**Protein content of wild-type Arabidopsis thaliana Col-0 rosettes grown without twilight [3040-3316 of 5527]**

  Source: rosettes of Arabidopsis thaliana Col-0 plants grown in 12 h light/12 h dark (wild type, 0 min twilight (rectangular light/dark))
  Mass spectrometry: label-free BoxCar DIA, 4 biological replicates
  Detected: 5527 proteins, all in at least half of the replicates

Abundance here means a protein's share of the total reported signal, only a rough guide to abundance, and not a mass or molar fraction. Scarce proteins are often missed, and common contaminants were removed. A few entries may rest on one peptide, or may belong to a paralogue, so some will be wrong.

  RH53, DEAD-box ATP-dependent RNA helicase 53, mitochondrial [Q9LUW5] — 17 ppm
  RH14, DEAD-box ATP-dependent RNA helicase 14 [Q8H136] — 17 ppm
  LWD1/LWD2, WD repeat-containing protein LWD1 [Q9LPV9] — 17 ppm
  At1g27190, Probable inactive receptor kinase At1g27190 [O04567] — 17 ppm
  At4g36750, Probable NAD(P)H dehydrogenase (quinone) FQR1-like 2 [O23207] — 17 ppm
  NRPB5A, DNA-directed RNA polymerases II and IV subunit 5A [O81098] — 17 ppm
  UGT76C5, UDP-glycosyltransferase 76C5 [Q9FI97] — 17 ppm
  BON2, Protein BONZAI 2 [Q5S1W2] — 17 ppm
  RFS5, Probable galactinol--sucrose galactosyltransferase 5 [Q9FND9] — 17 ppm
  DSPTP1B, Dual specificity protein phosphatase 1B [Q9M8K7] — 17 ppm
  NPF8.3, Protein NRT1/ PTR FAMILY 8.3 [P46032] — 17 ppm
  At2g36835, (thale cress) hypothetical protein [AT2G36835] — 17 ppm
  At2g02400, NAD(P)-binding Rossmann-fold superfamily protein [AT2G02400] — 17 ppm
  At4g12390, pectin methylesterase inhibitor 1 [AT4G12390] — 17 ppm
  At2g26600, Glycosyl hydrolase superfamily protein [AT2G26600] — 17 ppm
  DJC76, Chaperone protein dnaJ C76, chloroplastic [Q9FMX6] — 17 ppm
  VTI11, Vesicle transport v-SNARE 11 [Q9SEL6] — 17 ppm
  GLDH, L-galactono-1,4-lactone dehydrogenase, mitochondrial [Q9SU56] — 17 ppm
  MVD1, Diphosphomevalonate decarboxylase MVD1, peroxisomal [O23722] — 17 ppm
  CHY1, 3-hydroxyisobutyryl-CoA hydrolase 1 [Q9LKJ1] — 17 ppm
  NADP-ME4, NADP-dependent malic enzyme 4, chloroplastic [Q9CA83] — 17 ppm
  SPK1, Guanine nucleotide exchange factor SPIKE 1 [Q8SAB7] — 17 ppm
  AVT6A, Amino acid transporter AVT6A [Q9LI61] — 17 ppm
  PSRP5, Large ribosomal subunit protein cL37 [Q9LER7] — 17 ppm
  NSP5, Thiohydroximate-O-sulfate sulfur/sulfate-lyase (nitrile-forming) NSP5 [Q93XW5] — 17 ppm
  GSDA, Guanosine deaminase [Q94BU8] — 17 ppm
  IDH2, Isocitrate dehydrogenase [NAD] regulatory subunit 2, mitochondrial [P93032] — 17 ppm
  AT2G03640, Nuclear transport factor 2 (NTF2) family protein with RNA binding (RRM-RBD-RNP motifs) domain-containing protein — 17 ppm, seen in 3 of 4
  STR16, Thiosulfate sulfurtransferase 16, chloroplastic [Q39129] — 17 ppm
  AT3G07460, transmembrane protein%2C putative (Protein of unknown function%2C DUF538) — 16 ppm
  ACBP4, Acyl-CoA-binding domain-containing protein 4 [Q9MA55] — 16 ppm
  ERDJ3B, DnaJ protein ERDJ3B [Q9LZK5] — 16 ppm
  AT5G44000, Glutathione S-transferase family protein — 16 ppm
  TRS130, Trafficking protein particle complex II-specific subunit 130 homolog [F4K0C4] — 16 ppm
  PSBT, Photosystem II 5 kDa protein, chloroplastic [Q39195] — 16 ppm
  GAPCP1, Glyceraldehyde-3-phosphate dehydrogenase GAPCP1, chloroplastic [Q9SAJ6] — 16 ppm
  TIC100, Protein TIC 100 [Q8LPR8] — 16 ppm
  GC5, Golgin candidate 5 [Q0WVL7] — 16 ppm
  PMAT1, Phenolic glucoside malonyltransferase 1 [Q940Z5] — 16 ppm
  AT5G64250, Aldolase-type TIM barrel family protein — 16 ppm
  ECT2, YTH domain-containing protein ECT2 [Q9LJE5] — 16 ppm
  AT4G23620, Ribosomal protein L25/Gln-tRNA synthetase%2C anti-codon-binding domain-containing protein — 16 ppm
  PATL4, Patellin-4 [Q94C59] — 16 ppm
  PRA1F3, PRA1 family protein F3 [Q9LIC6] — 16 ppm
  At5g39080, HXXXD-type acyl-transferase family protein [AT5G39080] — 16 ppm
  AT3G30841, Cofactor-independent phosphoglycerate mutase — 16 ppm
  AT3G25150, Nuclear transport factor 2 (NTF2) family protein with RNA binding (RRM-RBD-RNP motifs) domain-containing protein — 16 ppm
  PIN3, Auxin efflux carrier component 3 [Q9S7Z8] — 16 ppm
  PAP10, Probable plastid-lipid-associated protein 10, chloroplastic [Q8W4F1] — 16 ppm
  AT1G42480, TLR4 regulator/MIR-interacting MSAP protein — 16 ppm
  AT4G38350.1, Patched family protein — 16 ppm
  ARAC1/ARAC6, Rac-like GTP-binding protein ARAC1 [Q38902] — 16 ppm
  AT2G25910, 3'-5' exonuclease domain-containing protein / K homology domain-containing protein / KH domain-containing protein — 16 ppm
  At5g58110, chaperone binding / ATPase activator [AT5G58110] — 16 ppm
  FIP37, FKBP12-interacting protein of 37 kDa [Q9ZSZ8] — 16 ppm
  RBP45A, Polyadenylate-binding protein RBP45A [Q9FPJ8] — 16 ppm
  At2g43235, phosphoribosylformylglycinamidine synthase [AT2G43235] — 16 ppm
  DRT101, Phosphoacetylglucosamine mutase [P57750] — 16 ppm
  AT3G61540.1, alpha/beta-Hydrolases superfamily protein — 16 ppm
  AT5G42220, Ubiquitin-like superfamily protein — 16 ppm
  AT3G01130, ATP synthase E chain — 16 ppm
  At2g25800, elongation factor Ts (DUF810) [AT2G25800] — 16 ppm
  RPN1B, 26S proteasome non-ATPase regulatory subunit 2 homolog B [Q6XJG8] — 16 ppm
  POT3, Potassium transporter 3 [Q9FE38] — 16 ppm
  SNX1, Sorting nexin 1 [Q9FG38] — 16 ppm
  CML14, Probable calcium-binding protein CML14 [Q8VZ50] — 16 ppm
  AT4G17720.1, RNA-binding (RRM/RBD/RNP motifs) family protein — 16 ppm
  MPK6, Mitogen-activated protein kinase 6 [Q39026] — 16 ppm
  TMK3, Receptor-like kinase TMK3 [Q9SIT1] — 16 ppm
  D6PKL3/D6PKL1/D6PK, Serine/threonine-protein kinase D6PKL3 [Q05999] — 16 ppm
  CRTISO, Prolycopene isomerase, chloroplastic [Q9M9Y8] — 16 ppm
  PEX11C, Peroxisomal membrane protein 11C [Q9LQ73] — 16 ppm
  At2g44230, At2g44230/F4I1.4 [AT2G44230] — 16 ppm
  UKL4, Uridine kinase-like protein 4 [O65583] — 16 ppm
  TMN3, Transmembrane 9 superfamily member 3 [Q9ZPS7] — 16 ppm
  At5g28740, Tetratricopeptide repeat (TPR)-like superfamily protein [AT5G28740] — 16 ppm
  SDC, Serine decarboxylase [Q9MA74] — 16 ppm
  CEL1, Endoglucanase 8 [Q9CAC1] — 16 ppm
  MTK, Methylthioribose kinase [Q9C6D2] — 16 ppm
  AT1G55140.1, Ribonuclease III family protein — 16 ppm
  QUA2, Probable pectin methyltransferase QUA2 [Q9C9Q8] — 16 ppm
  CINV1, Alkaline/neutral invertase CINV1 [Q9LQF2] — 16 ppm
  KOC1, Protein KINASE OF THE OUTER CHLOROPLAST MEMBRANE 1 [Q8RWX4] — 16 ppm
  At5g59730, exocyst subunit exo70 family protein H7 [AT5G59730] — 16 ppm
  At2g30710, Ypt/Rab-GAP domain of gyp1p superfamily protein [AT2G30710] — 16 ppm, seen in 3 of 4
  TH1, Thiamine biosynthetic bifunctional enzyme TH1, chloroplastic [Q5M731] — 16 ppm
  PHO1;H3, Phosphate transporter PHO1 homolog 3 [Q6R8G7] — 16 ppm
  SAD2, Importin beta-like SAD2 [F4IRR2] — 16 ppm
  ARD4, Acireductone dioxygenase 4 [Q8H185] — 16 ppm
  CID4, Polyadenylate-binding protein-interacting protein 4 [Q94AM9] — 16 ppm
  At2g33845, Nucleic acid-binding%2C OB-fold-like protein [AT2G33845] — 16 ppm
  SAC7, Phosphoinositide phosphatase SAC7 [Q9C5G5] — 16 ppm
  At4g29590, S-adenosyl-L-methionine-dependent methyltransferases superfamily protein [AT4G29590] — 16 ppm
  AT5G06110, DnaJ and myb-like DNA-binding domain-containing protein — 16 ppm
  At4g01883, Polyketide cyclase / dehydrase and lipid transport protein [AT4G01883] — 16 ppm
  SBT1.3, Subtilisin-like protease SBT1.3 [Q9FLI4] — 16 ppm
  RBG4, Glycine-rich RNA-binding protein 4, mitochondrial [Q9LIS2] — 16 ppm
  SKIP5, F-box protein SKIP5 [Q94FT2] — 16 ppm
  TERC, Thylakoid membrane protein TERC, chloroplastic [F4JZG9] — 16 ppm
  AT2G04039.1, DUF2996 family protein — 16 ppm
  FHY3, Protein FAR-RED ELONGATED HYPOCOTYL 3 [Q9LIE5] — 16 ppm
  At2g04940, scramblase-like protein [AT2G04940] — 16 ppm
  MS3, 5-methyltetrahydropteroyltriglutamate--homocysteine methyltransferase 3, chloroplastic [Q0WNZ5] — 16 ppm
  CuAOalpha2, Amine oxidase [copper-containing] alpha 2, peroxisomal [F4IAX0] — 16 ppm
  BGLU26, Beta-glucosidase 26, peroxisomal [O64883] — 16 ppm
  CYC1-2, Cytochrome c1 2, heme protein, mitochondrial [Q9FKS5] — 15 ppm
  UGT73B5/UGT73B4, UDP-glycosyltransferase 73B5 [Q9ZQG4] — 15 ppm
  AT3G09240.1, kinase with tetratricopeptide repeat domain-containing protein — 15 ppm
  At5g27290, stress regulated protein [AT5G27290] — 15 ppm
  ETFA, Electron transfer flavoprotein subunit alpha, mitochondrial [Q9C6I6] — 15 ppm
  CYP79F1, Dihomomethionine N-hydroxylase [Q949U1] — 15 ppm
  AT1G51160, SNARE-like superfamily protein — 15 ppm
  RPL5B, Large ribosomal subunit protein uL18y [P49227] — 15 ppm
  NRPB1, DNA-directed RNA polymerase II subunit RPB1 [P18616] — 15 ppm
  AT3G62010, metal ion-binding protein — 15 ppm
  At2g37690, phosphoribosylaminoimidazole carboxylase%2C putative / AIR carboxylase [AT2G37690] — 15 ppm
  SEC23F, Protein transport protein SEC23 F [Q8VXX0] — 15 ppm
  PRA1D, PRA1 family protein D [P93829] — 15 ppm
  RABG3E, Ras-related protein RABG3e [Q9XI98] — 15 ppm
  VPS25, Vacuolar protein sorting-associated protein 25 [Q8VZC9] — 15 ppm
  NRPA1, DNA-directed RNA polymerase I subunit 1 [Q9SVY0] — 15 ppm
  At5g24460, RING-H2 zinc finger protein [AT5G24460] — 15 ppm
  IJ, Protein Iojap, chloroplastic [Q9LDY9] — 15 ppm
  DELTA-OAT, Ornithine aminotransferase, mitochondrial [Q9FNK4] — 15 ppm
  LA1, La protein 1 [Q93ZV7] — 15 ppm
  U1A, U1 small nuclear ribonucleoprotein A [Q39244] — 15 ppm
  At4g05090, Putative 3'(2'),5'-bisphosphate nucleotidase, mitochondrial [Q9M0Y6] — 15 ppm
  TET8, Tetraspanin-8 [Q8S8Q6] — 15 ppm
  TIM17-2, Mitochondrial import inner membrane translocase subunit TIM17-2 [Q9SP35] — 15 ppm
  At5g04440, RAP release 2%2C galactose-binding-like domain protein%2C putative (DUF1997) [AT5G04440] — 15 ppm
  CHX5, Cation/H(+) antiporter 5 [Q3EDG3] — 15 ppm
  RPS26C, Small ribosomal subunit protein eS26x [Q9LYK9] — 15 ppm
  DGK5, Diacylglycerol kinase 5 [Q9C5E5] — 15 ppm
  EIF4B3, Eukaryotic translation initiation factor 4B3 [Q9SZP8] — 15 ppm
  GAMMACA1, Gamma carbonic anhydrase 1, mitochondrial [Q9FWR5] — 15 ppm
  PUB1, Probable ubiquitin conjugation factor E4 [Q9LF41] — 15 ppm
  At1g68590, Small ribosomal subunit protein cS23z [Q9SX22] — 15 ppm
  CSN1, COP9 signalosome complex subunit 1 [P45432] — 15 ppm
  BPA1, Binding partner of ACD11 1 [Q9LFD5] — 15 ppm
  AT1G14710, hydroxyproline-rich glycoprotein family protein — 15 ppm
  VSP2, Vegetative storage protein 2 [O82122] — 15 ppm
  TRX2, Thioredoxin H2 [Q38879] — 15 ppm
  PFK1, ATP-dependent 6-phosphofructokinase 1 [Q9M0F9] — 15 ppm
  PIS1/PIS2, CDP-diacylglycerol--inositol 3-phosphatidyltransferase 1 [Q8LBA6] — 15 ppm
  At1g36320, Uncharacterized protein [AT1G36320] — 15 ppm
  At1g28140, integral membrane family protein [AT1G28140] — 15 ppm
  AT2G28790, Pathogenesis-related thaumatin superfamily protein — 15 ppm
  FTCD-L, Formiminotransferase cyclodeaminase-like protein [Q9SKT4] — 15 ppm
  AT5G57700, BNR/Asp-box repeat family protein — 15 ppm
  OEP61, Outer envelope protein 61 [B7ZWR6] — 15 ppm
  TOM20-2, Mitochondrial import receptor subunit TOM20-2 [P82873] — 15 ppm
  HIT4, Protein HEAT INTOLERANT 4 [A2RVJ8] — 15 ppm
  SYP22, Syntaxin-22 [P93654] — 15 ppm
  QS, Quinolinate synthase, chloroplastic [Q9FGS4] — 15 ppm
  AP4M, AP-4 complex subunit mu [Q9SB50] — 15 ppm
  TIR, Toll/interleukin-1 receptor-like protein [Q9SSN3] — 15 ppm
  PRF3, Profilin-3 [Q9FE63] — 15 ppm
  AT3G54440, glycoside hydrolase family 2 protein — 15 ppm
  AT1G48620.1, high mobility group A5 — 15 ppm
  TOM2AH2, Tetraspanin-18 [Q93XY5] — 15 ppm
  BASS4, Probable sodium/metabolite cotransporter BASS4, chloroplastic [F4IZC4] — 15 ppm
  VAMP711, Vesicle-associated membrane protein 711 [O49377] — 15 ppm
  TMN11, Transmembrane 9 superfamily member 11 [Q9FYQ8] — 15 ppm
  PAP5, Probable plastid-lipid-associated protein 5, chloroplastic [Q6DBN2] — 15 ppm
  RAP, RAP domain-containing protein, chloroplastic [Q8VZE7] — 15 ppm
  LTPG2, Non-specific lipid transfer protein GPI-anchored 2 [Q9LZH5] — 15 ppm
  PDP3, PWWP domain-containing protein 3 [Q9FNE4] — 15 ppm
  AT1G15420.1, WD repeat protein — 15 ppm
  At2g32640, Lycopene beta/epsilon cyclase protein [AT2G32640] — 15 ppm
  AT5G06260.1, TLD-domain containing nucleolar protein — 15 ppm
  At3g23530, Cyclopropane-fatty-acyl-phospholipid synthase [AT3G23530] — 15 ppm
  CML12, Calmodulin-like protein 12 [P25071] — 15 ppm
  SPT16, FACT complex subunit SPT16 [O82491] — 15 ppm
  At3g27180, S-adenosyl-L-methionine-dependent methyltransferases superfamily protein [AT3G27180] — 15 ppm
  LOG8, Cytokinin riboside 5'-monophosphate phosphoribohydrolase LOG8 [Q84MC2] — 15 ppm
  MTX1, Mitochondrial outer membrane import complex protein METAXIN [O64471] — 15 ppm
  At3g53970, Probable proteasome inhibitor [Q9M330] — 15 ppm
  At5g48900, Probable pectate lyase 20 [Q93WF1] — 15 ppm
  MES10, Methylesterase 10 [Q8S9K8] — 15 ppm
  At1g06550, 3-hydroxyisobutyryl-CoA hydrolase-like protein 5 [Q9SHJ8] — 15 ppm
  AT4G12290.1, Copper amine oxidase family protein — 15 ppm
  OEP64, Outer envelope protein 64, chloroplastic [Q9LVH5] — 15 ppm
  RPT4A, 26S proteasome regulatory subunit 10B homolog A [Q9SEI3] — 15 ppm
  At4g02340, alpha/beta-Hydrolases superfamily protein [AT4G02340] — 15 ppm
  AT2G15590, spire%2C putative (DUF1685) — 15 ppm
  At3g01010, UDP-glucose/GDP-mannose dehydrogenase family protein [AT3G01010] — 15 ppm
  At1g28600, GDSL esterase/lipase At1g28600 [Q94F40] — 15 ppm
  AT3G51580, transmembrane protein — 15 ppm
  GSTU18, Glutathione S-transferase U18 [Q9FUS9] — 15 ppm
  GLUTRBP, Glutamyl-tRNA reductase-binding protein, chloroplastic [Q9LU39] — 15 ppm
  At1g14450/At2g02510, NADH dehydrogenase [ubiquinone] 1 beta subcomplex subunit 3-B [Q9M9R9] — 14 ppm
  RD19A, Cysteine protease RD19A [P43296] — 14 ppm
  At4g36945, PLC-like phosphodiesterases superfamily protein [AT4G36945] — 14 ppm
  VPS32.2, Vacuolar protein sorting-associated protein 32 homolog 2 [Q9SZE4] — 14 ppm
  AMPD, AMP deaminase [O80452] — 14 ppm
  At5g11580, Regulator of chromosome condensation (RCC1) family protein [AT5G11580] — 14 ppm
  PRIN2, Protein PLASTID REDOX INSENSITIVE 2, chloroplastic [Q9XIK0] — 14 ppm
  ABCC2, ABC transporter C family member 2 [Q42093] — 14 ppm
  RPL2-N, Large ribosomal subunit protein uL2mz, N-terminal part [P93311] — 14 ppm
  CCB4, Protein COFACTOR ASSEMBLY OF COMPLEX C SUBUNIT B CCB4, chloroplastic [Q6NQK9] — 14 ppm
  GSNAP, Gamma-soluble NSF attachment protein [Q9SPE5] — 14 ppm
  RABF2B, Ras-related protein RABF2b [Q9SN68] — 14 ppm
  RPP5, Disease resistance protein RPP5 [F4JNB7] — 14 ppm
  TPR2, Topless-related protein 2 [Q9LRZ0] — 14 ppm
  AT2G47640, Small nuclear ribonucleoprotein family protein — 14 ppm
  CPK32, Calcium-dependent protein kinase 32 [Q6NLQ6] — 14 ppm
  THA8, Protein THYLAKOID ASSEMBLY 8, chloroplastic [Q9LVW6] — 14 ppm
  At2g44000, Late embryogenesis abundant (LEA) hydroxyproline-rich glycoprotein family [AT2G44000] — 14 ppm
  ECH, Golgi apparatus membrane protein-like protein ECHIDNA [Q8LEK2] — 14 ppm
  EMB1796, Pentatricopeptide repeat-containing protein At3g49240, mitochondrial [Q9M3A8] — 14 ppm
  AT5G61510, GroES-like zinc-binding alcohol dehydrogenase family protein — 14 ppm
  RBCX1, Chaperonin-like RBCX protein 1, chloroplastic [Q94AU9] — 14 ppm
  RPS12, Small ribosomal subunit protein uS12m [P92532] — 14 ppm, seen in 3 of 4
  AT3G60340, alpha/beta-Hydrolases superfamily protein — 14 ppm
  GLP10, Germin-like protein subfamily 2 member 4 [Q9M263] — 14 ppm
  AT5G59500, protein C-terminal S-isoprenylcysteine carboxyl O-methyltransferase — 14 ppm
  AT3G20720, amino-terminal region of chorein — 14 ppm
  At3g02710, ARM repeat superfamily protein [AT3G02710] — 14 ppm
  At2g46140, Desiccation-related protein At2g46140 [O82355] — 14 ppm
  At2g44310, Calcium-binding EF-hand family protein [AT2G44310] — 14 ppm
  PHT4;4, Ascorbate transporter, chloroplastic [Q8GX78] — 14 ppm
  At5g07900, Mitochondrial transcription termination factor family protein [AT5G07900] — 14 ppm
  AT1G07705.1, NOT2 / NOT3 / NOT5 family — 14 ppm
  ELP1, Elongator complex protein 1 [Q9FNA4] — 14 ppm
  SWEET11, Bidirectional sugar transporter SWEET11 [Q9SMM5] — 14 ppm
  ASD1, Alpha-L-arabinofuranosidase 1 [Q9SG80] — 14 ppm
  XXT1/XXT2, Xyloglucan 6-xylosyltransferase 1 [Q9LZJ3] — 14 ppm
  AT4G13730, Ypt/Rab-GAP domain of gyp1p superfamily protein — 14 ppm
  PVA12, Vesicle-associated protein 1-2 [Q9SHC8] — 14 ppm
  At2g04865, Protein MAIN-LIKE 2 [F4IFD0] — 14 ppm
  ARGAH1, Arginase 1, mitochondrial [P46637] — 14 ppm
  MIK2, MDIS1-interacting receptor like kinase 2 [Q8VZG8] — 14 ppm
  SNAT2, GCN5-related N-acetyltransferase 1, chloroplastic [Q9C666] — 14 ppm
  AT1G71920.1, HISTIDINE BIOSYNTHESIS 6B — 14 ppm
  At1g66100, Probable thionin-2.4 [Q9C8D6] — 14 ppm
  IMPA6, Importin subunit alpha-6 [Q9FWY7] — 14 ppm
  At1g24050, RNA-processing%2C Lsm domain-containing protein [AT1G24050] — 14 ppm
  AT4G04320, malonyl-CoA decarboxylase family protein — 14 ppm
  At1g07560, Probable LRR receptor-like serine/threonine-protein kinase At1g07560 [C0LGD9] — 14 ppm
  TK1B, Thymidine kinase b [F4KBF5] — 14 ppm, seen in 3 of 4
  PRL1, Protein pleiotropic regulatory locus 1 [Q42384] — 14 ppm
  PRMT14, Probable histone-arginine methyltransferase 1.4 [A3KPF2] — 14 ppm
  PDIL1-3, Protein disulfide isomerase-like 1-3 [Q8VX13] — 14 ppm
  GSTU7, Glutathione S-transferase U7 [Q9ZW24] — 14 ppm
  At2g42975, myosin-G heavy chain-like protein [AT2G42975] — 14 ppm
  FBN5, Fibrillin-5, chloroplastic [Q5M755] — 14 ppm
  PLR1, Pyridoxal reductase, chloroplastic [Q56Y42] — 14 ppm
  ADS3, Palmitoyl-monogalactosyldiacylglycerol delta-7 desaturase, chloroplastic [Q949X0] — 14 ppm
  DLD, D-lactate dehydrogenase [cytochrome], mitochondrial [Q94AX4] — 14 ppm
  At4g01130, GDSL esterase/lipase At4g01130 [Q9M153] — 14 ppm
  CML42, Calcium-binding protein CML42 [Q9SVG9] — 14 ppm
  AT2G35660.1, FAD/NAD(P)-binding oxidoreductase family protein — 14 ppm
  AT3G12210, DNA binding protein — 14 ppm
  AT3G01740.1, Mitochondrial ribosomal protein L37 — 14 ppm
  ABCG32, ABC transporter G family member 32 [O81016] — 14 ppm
  AT3G59870.1, hypothetical protein — 14 ppm
  AT2G23370, cyclin delta-3 — 14 ppm
  VAR3, Zinc finger protein VAR3, chloroplastic [Q8S9K3] — 14 ppm
  EPSIN2, Clathrin interactor EPSIN 2 [Q67YI9] — 14 ppm
  OFUT30, O-fucosyltransferase 30 [Q1JPM5] — 14 ppm
  NTR2, Thioredoxin reductase 2 [Q39242] — 14 ppm
  At1g11630/PPR336, Pentatricopeptide repeat-containing protein At1g11630, mitochondrial [Q9SAB4] — 14 ppm
  PDL2, Pterin-4-alpha-carbinolamine dehydratase 2, mitochondrial [Q6QJ72] — 14 ppm
  At5g04710, Zn-dependent exopeptidases superfamily protein [AT5G04710] — 14 ppm
  At1g16860, Uncharacterized membrane protein At1g16860 [Q9FZ45] — 14 ppm
  PP2A1, Serine/threonine-protein phosphatase PP2A-1 catalytic subunit [Q07099] — 14 ppm
  At4g08310, DNA ligase [AT4G08310] — 14 ppm, seen in 3 of 4
  PEX11E, Peroxisomal membrane protein 11E [Q84JW1] — 14 ppm
  PME1, Pectinesterase 1 [Q43867] — 14 ppm
  AT4G00860.1, monopolar spindle protein (DUF1138) — 14 ppm
  CYTB5-E, Cytochrome b5 isoform E [Q42342] — 14 ppm
  ASK18, SKP1-like protein 18 [Q9SY65] — 14 ppm
  AT2G34510.1, choice-of-anchor C domain protein%2C putative (Protein of unknown function%2C DUF642) — 14 ppm
  BGAL2, Beta-galactosidase 2 [Q9LFA6] — 14 ppm
  ATR1, NADPH--cytochrome P450 reductase 1 [Q9SB48] — 14 ppm
  VTE1, Tocopherol cyclase, chloroplastic [Q94FY7] — 14 ppm
  SDF2, Stromal cell-derived factor 2-like protein [Q93ZE8] — 14 ppm